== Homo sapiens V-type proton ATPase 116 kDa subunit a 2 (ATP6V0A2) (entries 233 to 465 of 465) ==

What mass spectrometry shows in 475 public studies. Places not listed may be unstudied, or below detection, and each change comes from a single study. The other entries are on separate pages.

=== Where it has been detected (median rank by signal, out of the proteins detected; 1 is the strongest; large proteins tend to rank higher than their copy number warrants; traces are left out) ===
* SUM159PT cells  #4000 of 6800 (2 studies, 3700 to 4300)
* BLM cells  #4300 of 7700 (1 study)
* iPSC-derived astrocytes (Homo sapiens with JC polyomavirus)  #4200 of 7600 (1 study)
* DU145 cells  #3800 of 6200 (2 studies, 3400 to 4300)
* astrocytes (Homo sapiens with Severe acute respiratory syndrome coronavirus 2)  #3600 of 5600 (1 study)
* fibroblasts (Homo sapiens with Murine respirovirus)  #4200 of 7300 (1 study)
* blood outgrowth endothelial cells  #4500 of 8300 (1 study)
* SK-MEL-28 cells  #5100 of 11000 (1 study)
* DLD-1 cells  #4600 of 8900 (3 studies, 3100 to 4600)
* AsPC-1 cells  #4000 of 6700 (1 study)
* A2780 cells  #4300 of 7600 (2 studies, 3700 to 4800)
* MNT-1 cells  #3700 of 5800 (2 studies, 2500 to 5000)
* A549-hACE2 cells (Homo sapiens with Severe acute respiratory syndrome coronavirus 2)  #4000 of 6700 (1 study)
* kidney endothelial cells  #4500 of 8500 (1 study)
* induced hepatocytes  #3800 of 5900 (1 study)
* OVCAR-8 cells  #4000 of 6600 (1 study)
* RC-K8 cells  #4400 of 7800 (1 study)
* liver endothelial cells  #4600 of 8400 (1 study)
* H441 cells  #4400 of 7700 (2 studies, 4300 to 4400)
* U2OS cells  #4400 of 8000 (5 studies, 3600 to 5500)
* vertebra  #3800 of 5700 (1 study)
* U1 cells (Homo sapiens with Human immunodeficiency virus 1)  #4000 of 6400 (1 study)
* 1BR3-hTERT cells  #4300 of 7400 (1 study)
* osteoblasts  #4200 of 7100 (1 study)
* MDA-MB-468 cells  #5200 of 11000 (1 study)
* A549-hACE2 cells  #4100 of 6700 (1 study)
* RKO cells  #4100 of 6500 (4 studies, 3100 to 4700)
* melanoma  #4300 of 7400 (2 studies, 4000 to 4600)
* H460 cells  #4100 of 6500 (1 study)
* A549-ACE2 cells (Homo sapiens with Severe acute respiratory syndrome coronavirus 2)  #4000 of 6300 (1 study)
* K029A cells  #4100 of 6600 (1 study)
* LX-2 cells  #4400 of 7300 (2 studies, 4300 to 4400)
* A549-ACE2 cells  #4000 of 6300 (1 study)
* SNU-423 cells  #4100 of 6600 (1 study)
* GP2d cells  #4000 of 6200 (1 study)
* Panc-1 cells  #4300 of 6800 (4 studies, 3700 to 4900)
* brain microvascular endothelial cells  #4100 of 6300 (2 studies, 3300 to 4900)
* HCT116 cells  #4600 of 7800 (7 studies, 3200 to 5700)
* granulosa cells  #4000 of 5700 (1 study)
* lung adenocarcinoma cells  #4400 of 7100 (2 studies, 3900 to 4900)
* RS4;11 cells  #4000 of 5800 (1 study)
* MCF10A cells  #4500 of 7400 (3 studies, 4300 to 5700)
* A375 cells  #4300 of 6500 (6 studies, 3400 to 5100)
* BT-549 cells  #4500 of 7200 (2 studies, 4400 to 4700)
* MEG-01 cells  #4500 of 7300 (2 studies, 4300 to 4800)
* LNCaP AI cells  #4400 of 6700 (1 study)
* hESC-derived organoids  #4500 of 7200 (1 study)
* cardiac organoids  #4400 of 6600 (1 study)
* lymphoma cell lines  #5100 of 9100 (1 study)
* articular chondrocytes  #4600 of 7200 (1 study)
* Mast97 cells  #5100 of 8700 (1 study)
* colorectal tumor  #5400 of 10000 (1 study)
* leukemic stem/progenitor cells  #4800 of 7800 (1 study)
* BT-20 cells  #4900 of 8100 (1 study)
* pericytes  #4400 of 6500 (1 study)
* GAMG cells  #4700 of 7400 (1 study)
* SNU-C5 cells (Homo sapiens with Escherichia coli)  #5300 of 9100 (1 study)
* THP-1 macrophages (Homo sapiens with Vaccinia virus)  #4700 of 7200 (1 study)
* induced neurons  #5000 of 8000 (2 studies, 3900 to 6100)
* exocrine pancreas  #4600 of 6700 (1 study)
* ovarian tumor  #5000 of 8100 (2 studies, 4200 to 5800)
* skin organoid epidermis  #4700 of 7100 (1 study)
* MAST109 cells  #5200 of 8700 (1 study)
* SNU-C5 cells  #5000 of 8000 (1 study)
* HaCaT cells  #5300 of 9000 (2 studies, 4900 to 5600)
* pericytes (Homo sapiens with Human immunodeficiency virus 1 with Severe acute respiratory syndrome coronavirus 2)  #4500 of 6500 (1 study)
* LPS141 cells  #4600 of 6600 (1 study)
* osteosarcoma cells  #4800 of 7100 (1 study)
* prostate cancer organoids  #4800 of 7100 (1 study)
* urothelial cells (Homo sapiens with BK polyomavirus)  #4900 of 7500 (1 study)
* prostate cancer cells  #5600 of 9600 (1 study)
* T47D cells  #4700 of 6900 (1 study)
* cancer cell lines  #4900 of 7300 (1 study)
* placenta barrier model  #4800 of 7000 (1 study)
* HFFF-TERT fibroblasts (Homo sapiens with human cytomegalovirus)  #5000 of 7300 (1 study)
* urothelial cells  #5100 of 7500 (1 study)
* HMC3 cells  #5400 of 8100 (2 studies, 5100 to 5600)
* KCNR cells  #5600 of 8700 (1 study)
* OPM-2 cells  #5400 of 8100 (1 study)
* SK-MEL-147 cells  #5400 of 8000 (1 study)
* NCI-H1975 cells  #5400 of 7900 (1 study)
* iPSC-derived neural cells  #5600 of 8300 (1 study)
* mobilized peripheral blood CD34+ cells  #5800 of 8300 (1 study)

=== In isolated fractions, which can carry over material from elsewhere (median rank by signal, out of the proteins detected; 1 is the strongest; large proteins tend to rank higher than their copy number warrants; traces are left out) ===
* HEK293T cells, lysosomes  #290 of 2700 (1 study)
* A549 cells, late endosomes (Homo sapiens with Influenza A virus)  #550 of 7200 (1 study)
* NB-EBC1 cells, plasma membrane  #480 of 5000 (1 study)
* K562 cells, lysosomes  #460 of 3700 (1 study)
* middle frontal gyrus, membranes  #310 of 1700 (1 study)
* lung adenocarcinoma cell lines, membranes  #410 of 2200 (1 study)
* foreskin fibroblasts, nucleus  #590 of 4500 (1 study)
* SH-SY5Y cells, plasma membrane  #610 of 4600 (1 study)
* NLF cells, plasma membrane  #790 of 4300 (1 study)
* HEK293T cells, REEP5-positive ER membrane vesicles  #740 of 3700 (1 study)
* SK-N-AS cells, plasma membrane  #820 of 4400 (1 study)
* ARPE-19 cells, late endosomes  #620 of 2400 (1 study)
* A549 cells, early endosomes (Homo sapiens with Influenza A virus)  #1100 of 7400 (1 study)
* MRC-5 cells, membranes  #760 of 2800 (1 study)
* NBL-S cells, plasma membrane  #1000 of 4800 (1 study)
* neuroblastoma xenograft, plasma membrane  #1000 of 4500 (1 study)
* metastatic melanoma tissue, extracellular vesicles  #1200 of 6000 (1 study)
* rhabdomyosarcoma cells, membranes  #1100 of 4500 (1 study)
* K562 cells, lysosomal insoluble fraction  #1000 of 3600 (1 study)
* NGP cells, plasma membrane  #1300 of 5500 (1 study)
* glioblastoma cells, mitochondria-associated membranes  #1600 of 7500 (1 study)
* LAPC-4 cells, extracellular vesicles  #1400 of 5600 (1 study)
* retinal pigment epithelium, mitochondria-enriched fraction  #1200 of 4100 (1 study)
* SK-N-BE(2)-C cells, plasma membrane  #1400 of 4900 (1 study)
* fibroblasts, organelles  #1600 of 6700 (1 study)
* fibroblasts, organelles (Homo sapiens with Murine respirovirus)  #1700 of 6700 (1 study)
* IMR-90 cells, insoluble fraction  #1900 of 7300 (1 study)

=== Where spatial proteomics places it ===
* endoplasmic reticulum (UniProt gives cell membrane and endosome membrane)  MRC-5 cells, fibroblasts
* Golgi apparatus, including endosome and lysosome  HCC827 cells, MCF7 cells, NCI-H322 cells, U251 cells

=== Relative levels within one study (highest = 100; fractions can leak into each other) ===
* CAL-51 cells 100, MCF7 cells 82, SUM149PT cells 77, HCC38 cells 74, down to BT-20 cells 52
* hepatic stellate cells 100, Kupffer cells 69, liver sinusoidal endothelial cells 43, hepatocytes 10
* induced pluripotent stem cells 100, HT-29 cells 66, RKO cells 39
* SUP-B15 cells cell surface 100, TOM-1 cells cell surface 91, BV-173 cells cell surface 82, RS4;11 cells cell surface 82, down to BEL-1 cells cell surface 28
* ML-2 cells 100, HL-60 cells 74, ME-1 cells 59, Kasumi-1 cells 55, down to RS4;11 cells 11
* SK-MEL-3 cells 100, SK-MEL-1 cells 76, SH-4 cells 46, G-361 cells 44, down to A375 cells 23
* KYSE-270 cells 100, COR-L24 cells 81, SU.86.86 cells 69, TT cells 1
* SK-N-AS cells 100, Jurkat cells 59, HEK293T cells 55, CAL-33 cells 20
* SK-MEL-2 cells 100, MCF7 cells 96, Jurkat cells 78, BLM cells 61, down to NCI-H2030 cells 25
* MIA PaCa-2 cells 100, PANC-1 cells 37, AsPC-1 cells 36, Panc 10.05 cells 22, down to SW1990 cells 10
* fractions of HEK293T cells: REEP5-positive ER membrane vesicles 100, microsomes 34, whole 8
* fractions of HEK293T cells: SEC61b-positive ER membrane vesicles 100, microsomes 50, whole 22
* fractions of MDA-MB-231 cells: motile vesicles 100, large extracellular vesicles 72, blebbisomes 64, small extracellular vesicles 43

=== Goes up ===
* 22Rv1 prostate cancer cells vs benign RWPE-1 cells, both in MEM — human 22Rv1 prostate cancer cells vs human RWPE-1 benign prostate epithelial cells — 1.9x (n=3)
* dBET6-resistant vs parental — human A1847 ovarian cancer cells — 1.5x (n=4)
* BRAF-inhibitor-resistant A375R vs parental A375, both DMSO-treated — BRAF-inhibitor-resistant human A375R melanoma cells selected with PLX4032 vs human A375 melanoma cells — 2.1x (n=4)
* EBV infection (2 days) vs uninfected — primary B cells isolated from human peripheral blood and cultured — 1.3x (n=3)
* EBV infection (4 days) vs uninfected — primary B cells isolated from human peripheral blood and cultured — 1.3x (n=3)
* triple-negative breast tumor vs matched adjacent non-tumor tissue — surgically resected breast tissue from patients with triple-negative breast cancer — 2.1x (n=9)
* chloroquine vs untreated — human Hap1 cells — 1.4x (n=2)
* hypoxia (1% O2, 1 week) vs normoxia (21% O2) — human HEK293 wild-type cells — 1.6x (n=3)
* TSPAN3 overexpression vs CD63 overexpression — extracellular vesicles from human HEK-293T cells — 1.8x (n=3)
* 14 days on 2D polystyrene vs day 0 — CD34-positive hematopoietic stem cells from mobilized peripheral blood of healthy donors, expanded in vitro — 1.6x (n=4)
* 14 days on 3D PDMS scaffolds vs day 0 — CD34-positive hematopoietic stem cells from mobilized peripheral blood of healthy donors, expanded in vitro — 2x (n=4)
* HCMV infection (72 h) vs mock, in wild-type cells — human HFF-1 foreskin fibroblasts — 2.3x (n=4)
* HCMV infection (48 h) vs mock, in ZAP knockout cells — human HFF-1 foreskin fibroblasts — 2.1x (n=4)
* HCMV infection (72 h) vs mock, in ZAP knockout cells — human HFF-1 foreskin fibroblasts — 2.5x (n=4)
* narciclasine (24 h) vs DMSO — human HMC3 microglial cells — 1.5x (n=3)
* Torin2 (24 h) vs DMSO — human HMC3 microglial cells — 1.9x (n=3)
* CDS2 knockout vs control sgRNA — human K562 leukemia cells — 1.6x (n=4)
* ATP6V1E1 knockdown vs non-targeting control — lysosomes isolated by Lyso-IP from human K562 CRISPRi cells (total lysosomal extract) — 1.4x (n=3)
* differentiation day 4 (96 h) vs proliferating myoblasts (day -1) — immortalized human KM155C25 skeletal muscle satellite cells — 1.3x (n=3)
* LNCaP prostate cancer cells vs benign RWPE-1 cells, both in MEM — human LNCaP prostate cancer cells vs human RWPE-1 benign prostate epithelial cells — 1.6x (n=3)
* 10 nM R1881 vs ethanol vehicle — human LNCaP cells grown in charcoal-stripped serum medium — 1.8x (n=3)
* compound T (48 h) vs DMSO — human LNCaP cells — 1.7x (n=3)
* doxycycline-induced CDS2 knockout vs DMSO vehicle — human OMM2.5 uveal melanoma cells expressing Cas9 with a doxycycline-inducible CDS2 sgRNA — 1.6x (n=3)
* JWJ-01-306 (5 days) vs DMSO — human pancreatic ductal adenocarcinoma cells — 1.6x (n=3)
* day 59 duct-like organoids vs day 13 pancreatic progenitors — pancreatic cells differentiated in vitro from human embryonic stem cell line HUES8 — 1.4x (n=3)
* 500 nM brequinar (7 days) vs DMSO — human PaTu-8902 pancreatic cancer cells — 1.5x (n=3)
* 5 uM brequinar (7 days) vs DMSO — human PaTu-8902 pancreatic cancer cells — 1.8x (n=3)
* PC3 prostate cancer cells vs benign RWPE-1 cells, both in MEM — human PC3 prostate cancer cells vs human RWPE-1 benign prostate epithelial cells — 1.7x (n=3)
* 10 µM TBBPA vs DMSO (8 days) — in vitro differentiated human SGBS adipocytes — 2.9x (n=4)
* 10 µM TCBPA vs DMSO (8 days) — in vitro differentiated human SGBS adipocytes — 2.1x (n=4)
* PMA-differentiated M0 macrophages vs undifferentiated THP-1 monocytes — PMA-differentiated human THP-1 macrophages vs human THP-1 cells — 1.9x (n=3)
* 10 µM ALGERNON (72 h) vs untreated — human U251 glioblastoma cells — 1.6x (n=3)

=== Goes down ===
* day 25 vs day 0 of differentiation — human cerebral organoids derived from stem cells — 1.6x (n=4)
* day 43 vs day 0 of differentiation — human cerebral organoids derived from stem cells — 1.9x (n=4)
* day 70 vs day 0 of differentiation — human cerebral organoids derived from stem cells — 2.3x (n=4)
* day 120 vs day 0 of differentiation — human cerebral organoids derived from stem cells — 2.6x (n=4)
* cortical organoids (IDMA medium) vs undifferentiated iPSCs — 10-week cortical organoids differentiated from human induced pluripotent stem cells vs human induced pluripotent stem cells (UCLiOO017-A-1 line) — quantified only in iPSC (n=3)
* cortical organoids (BrainPhys medium) vs undifferentiated iPSCs — 10-week cortical organoids differentiated from human induced pluripotent stem cells vs human induced pluripotent stem cells (UCLiOO017-A-1 line) — 2.4x (n=3)
* gefitinib-resistant HCC827/GR vs parental HCC827 — human HCC827 lung adenocarcinoma cells — 1.5x (n=3)
* indisulam (24 h) vs DMSO — human HCT116 cells — 2x (n=6)
* 25 µM mitragynine (24 h) vs DMSO vehicle — human HT-29 colorectal adenocarcinoma cells — 1.7x (n=5)
* 50 µM mitragynine (24 h) vs DMSO vehicle — human HT-29 colorectal adenocarcinoma cells — 1.6x (n=5)
* Ngn2-induced neurons (18 days) vs hiPSCs — human hiPSC-derived Ngn2-induced neurons vs human hiPSCs — 4x (n=2)
* day 4 vs day 0 of neuronal differentiation — H9 human embryonic stem cells differentiating into induced neurons by NGN2 induction — 1.5x (n=2)
* day 6 vs day 0 of neuronal differentiation — H9 human embryonic stem cells differentiating into induced neurons by NGN2 induction — 1.6x (n=2)
* day 8 vs day 0 of neuronal differentiation — H9 human embryonic stem cells differentiating into induced neurons by NGN2 induction — 2.1x (n=2)
* day 10 vs day 0 of neuronal differentiation — H9 human embryonic stem cells differentiating into induced neurons by NGN2 induction — 2.1x (n=2)
* day 12 vs day 0 of neuronal differentiation — H9 human embryonic stem cells differentiating into induced neurons by NGN2 induction — 2.4x (n=2)
* 9 days of differentiation vs undifferentiated iPSCs — human iPSC-derived NGN2-induced glial-free excitatory neurons (igNeurons) differentiated from iPSCs — 1.9x (n=3)
* day 40 neurons vs undifferentiated iPSCs — human iPSC-derived NGN2-induced glial-free excitatory neurons (igNeurons) differentiated from iPSCs — 3.7x (n=3)
* day 7 of neuronal induction vs undifferentiated iPSCs — human iPSC-derived cells carrying doxycycline-inducible NGN2, cultured feeder-free — 3.9x (n=3)
* day 14 of neuronal induction vs undifferentiated iPSCs — human iPSC-derived cells carrying doxycycline-inducible NGN2, cultured feeder-free — 2.7x (n=3)
* pro-fibrotic conditions (no bFGF, higher seeding density) vs control (bFGF) — decellularized extracellular matrix deposited by iPSC-derived cardiac fibroblasts — 2.8x (n=3)
* day 7 of neuronal differentiation vs undifferentiated iPSCs — human KOLF2.1J iPSCs differentiated into neurons in culture — 2.7x (n=5)
* day 10 of neuronal differentiation vs undifferentiated iPSCs — human KOLF2.1J iPSCs differentiated into neurons in culture — 4.7x (n=5)
* day 14 of neuronal differentiation vs undifferentiated iPSCs — human KOLF2.1J iPSCs differentiated into neurons in culture — 6.4x (n=5)
* day 21 of neuronal differentiation vs undifferentiated iPSCs — human KOLF2.1J iPSCs differentiated into neurons in culture — 3.9x (n=5)
* day 28 of neuronal differentiation vs undifferentiated iPSCs — human KOLF2.1J iPSCs differentiated into neurons in culture — 7.2x (n=5)
* chronic BRAF-inhibitor resistant vs parental, both DMSO-treated — human K029A melanoma cells — 1.7x (n=3)
* hepatocellular carcinoma tumor vs matched adjacent non-tumor tissue — liver tissue of hepatocellular carcinoma patients — 2.4x (n=8)
* CL1-5 cell line vs CL1-0 cell line — membrane proteins from human lung adenocarcinoma cell lines — 1.9x (n=3)
* 100 nM crenolanib vs DMSO control — extracellular vesicles secreted by human MOLM-14 acute myeloid leukemia cells — 1.7x (n=3)
* 10 nM crenolanib plus 50 nM HPI-1 vs DMSO control — extracellular vesicles secreted by human MOLM-14 acute myeloid leukemia cells — 1.7x (n=3)
* day 8 vs day 0 of neuronal induction, 2D culture — human ReNcell neural stem cells differentiated into neurons — 1.8x (n=2)
* day 18 vs day 0 of neuronal induction, 2D culture — human ReNcell neural stem cells differentiated into neurons — 1.7x (n=2)
* day 3 vs day 0 of neuronal induction, 3D culture — human ReNcell neural stem cells differentiated into neurons — 1.5x (n=2)
* differentiated vs undifferentiated, wild type — human SH-SY5Y neuroblastoma cells — 2.4x (n=3)
* FT671 vs DMSO, undifferentiated — human SH-SY5Y neuroblastoma cells — 2.1x (n=3)
* 4 days vs 0 min of differentiation — human pluripotent stem cells differentiating into cerebral organoids — 1.3x (n=4)
* 8 days vs 0 min of differentiation — human pluripotent stem cells differentiating into cerebral organoids — 1.5x (n=4)

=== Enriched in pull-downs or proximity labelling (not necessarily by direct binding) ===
* Sid bait pull-down vs resin without bait, untreated cells — Sid-bait resin pull-downs from human cultured cells — quantified only in untreated, Sid (n=3)
* Sid bait pull-down vs resin without bait, monensin-treated cells — Sid-bait resin pull-downs from human cultured cells — 130x (n=3)
* CD47 pull-down vs control vector — anti-HA pull-downs from human glioblastoma cells — 14x (n=3)
* HA lysosome IP vs FLAG control IP, both mepazine-treated — lysosome immunoprecipitates (LysoIP, HA-tagged) from patient-derived glioblastoma stem-like cells vs FLAG-tag control immunoprecipitates from patient-derived glioblastoma stem-like cells — 4.2x (n=4)
* wild-type HA-N-MYC pull-down vs control pull-down — anti-HA pull-downs from human HEK293 cells — 2.4x (n=2)
* EGFP-MAST1 truncation mast27 pull-down vs EGFP alone — GFP-Trap pull-downs from human HEK293 cells overexpressing EGFP-tagged constructs — quantified only in MAST1 trunc 27 (n=3)
* EGFP-MAST1 truncation mast116 pull-down vs EGFP alone — GFP-Trap pull-downs from human HEK293 cells overexpressing EGFP-tagged constructs — quantified only in MAST1 trunc 116 (n=3)
* EGFP-MAST1 truncation mast168 pull-down vs EGFP alone — GFP-Trap pull-downs from human HEK293 cells overexpressing EGFP-tagged constructs — quantified only in MAST1 trunc 168 (n=3)
* TurboID-TMEM192 vs cytosolic TurboID-NES, both after starvation and replenishment — streptavidin pull-downs of biotinylated proteins from human Flp-In T-REx 293 cells expressing TurboID fusions — 8.5x (n=3)
* TMEM192-3xHA vs TMEM192-2xFLAG IP, in TECPR2 mutant cells — lysosome immunoprecipitations from human 293T cells expressing tagged TMEM192 — 3.4x (n=4)
* with hydroxylamine vs without hydroxylamine — acyl-biotin exchange pull-downs from human HEK293T cells — quantified only in with hydroxylamine (n=2)
* lysosomal APEX2 (LAMP1) vs cytosolic APEX2 (NES) — streptavidin pull-downs of APEX2-biotinylated proteins from human HEK293T cells — 7x (n=3)
* late endosome/lysosome APEX2 (LAMTOR1) vs cytosolic APEX2 (NES) — streptavidin pull-downs of APEX2-biotinylated proteins from human HEK293T cells — 3.3x (n=3)
* PLD3-FLAG pull-down vs untagged PLD3 control — anti-FLAG pull-downs from human HEK293T cells co-expressing PLD3 and FICD — quantified only in PLD3-FLAG bait (n=3)
* TurboID-TMEM120A vs TurboID-NES — streptavidin pull-downs from ER membrane fractions of human HEK293T cells treated with oleic acid — 8.6x (n=3)
* PRICKLE2 miniTurboID vs miniTurboID alone — streptavidin pull-downs of biotinylated proteins from human HEK293 T-REx cells expressing miniTurboID-V5 — quantified only in PRICKLE2 bait (n=5)
* PRICKLE3 miniTurboID vs miniTurboID alone — streptavidin pull-downs of biotinylated proteins from human HEK293 T-REx cells expressing miniTurboID-V5 — quantified only in PRICKLE3 bait (n=5)
* Flag-UBL3 pull-down vs Flag empty vector — anti-FLAG pull-downs from human MDA-MB-231 cells — quantified only in Flag-UBL3 (n=3)
* Flag-UBL3 pull-down vs Flag-UBL3 C113/114A mutant pull-down — anti-FLAG pull-downs from human MDA-MB-231 cells — quantified only in Flag-UBL3 (n=3)
* galectin-9 IP vs isotype IgG IP — anti-galectin-9 immunoprecipitates from human monocyte-derived dendritic cells vs anti-IgG isotype control immunoprecipitates from human monocyte-derived dendritic cells — quantified only in Gal9 IP (n=3)
* LAMTOR1-GFP pull-down vs GFP alone, in USP32 wild-type cells — GFP-Trap pull-downs from transfected human RPE-1 cells — 220x (n=3)
* Rab27a-APEX2 pull-down vs NES-APEX2 pull-down — streptavidin pull-downs of biotinylated proteins from human umbilical vein endothelial cells (HUVEC) — 4.8x (n=3)
* Rab3b-APEX2 pull-down vs NES-APEX2 pull-down — streptavidin pull-downs of biotinylated proteins from human umbilical vein endothelial cells (HUVEC) — 4.4x (n=3)

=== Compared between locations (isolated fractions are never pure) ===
* late vs early endosomes, infected without amphotericin B — Homo sapiens A549 cells — 2.7x higher (n=3)
* membrane/organelle fraction vs cytosol, resting cells — Homo sapiens CD4+ T cells — 2.6x higher (n=3)
* nuclear vs cytoplasmic fraction, mock-infected — Homo sapiens foreskin fibroblasts — 8x higher (n=3)
* microsomes vs cell lysate — human HEK293T cells expressing cleavable epitope-tagged REEP5 — 4.1x higher (n=3)
* microsomes vs cell lysate — human HEK293T cells expressing cleavable epitope-tagged SEC61b — 2.1x higher (n=3)
* hepatic stellate cells vs hepatocytes — Homo sapiens — 11x higher (n=3)
* HT-29 cells vs iPSCs — Homo sapiens — 1.5x lower (n=3)
* 100,000 g pellet vs 10,000 g pellet — extracellular vesicles from conditioned medium of human Jurkat cells — 2.6x higher (n=3)
* MoVes vs small EVs — extracellular vesicles from human MDA-MB-231 breast cancer cells — 2.4x higher (n=3)
* RKO cells vs iPSCs — Homo sapiens — 2.6x lower (n=3)

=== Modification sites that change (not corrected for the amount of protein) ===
* S695 phosphorylation (Q9Y487): CRP-XL (10 µg/ml, 5 min) vs resting — washed blood platelets from healthy adult volunteers — 1.6x lower (n=5)
* S695 phosphorylation (Q9Y487): 2 µM rosiglitazone vs solvent control — differentiated human SGBS adipocytes at day 12 — 2x higher (n=4)
* S695 phosphorylation (Q9Y487): differentiated adipocytes (solvent) vs preadipocytes — differentiated human SGBS adipocytes at day 12 vs human SGBS preadipocytes — 2.9x higher (n=4)
* S695 phosphorylation (Q9Y487): additional 10% serum (10 min) vs untreated — human SU-DHL-4 cells — 63x higher (n=4)
* S695 phosphorylation (Q9Y487): LB-100 (4 µM, 12 h) vs untreated — human SW-480 colorectal adenocarcinoma cells — 2.4x lower (n=4)